## PLEOSDRAFT_1074109 – Phosphoglycerate mutase-like protein, Pleurotus ostreatus

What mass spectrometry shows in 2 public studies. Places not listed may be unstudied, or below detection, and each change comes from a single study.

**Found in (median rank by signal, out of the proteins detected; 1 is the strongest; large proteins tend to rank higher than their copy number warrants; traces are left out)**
* cultured cells  rank 1400 of 3500 (2 studies, 920 to 1900)

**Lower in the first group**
* xylose only vs glucose only as carbon source — Pleurotus ostreatus mycelium grown in submerged culture — 2.7-fold (n=2)
* 70% glucose/30% xylose vs glucose only as carbon source — Pleurotus ostreatus mycelium grown in submerged culture — 1.6-fold (n=2)
* 30% glucose/70% xylose vs glucose only as carbon source — Pleurotus ostreatus mycelium grown in submerged culture — 2.2-fold (n=2)